Chlorocebus sabaeus CLPTM1 CLPTM1 regulator of GABA type A receptor forward trafficking

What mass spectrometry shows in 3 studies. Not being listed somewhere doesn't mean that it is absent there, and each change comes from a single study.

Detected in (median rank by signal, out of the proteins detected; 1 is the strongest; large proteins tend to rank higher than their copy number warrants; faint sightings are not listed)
- COS-7 cells: rank 1700 of 7900 (1 study)
- Vero E6 cells: rank 2300 of 5100 (2 studies, 2000 to 2500)
- Vero E6 cells (Chlorocebus sabaeus with Severe acute respiratory syndrome coronavirus 2): rank 2700 of 5200 (2 studies, 2500 to 2900)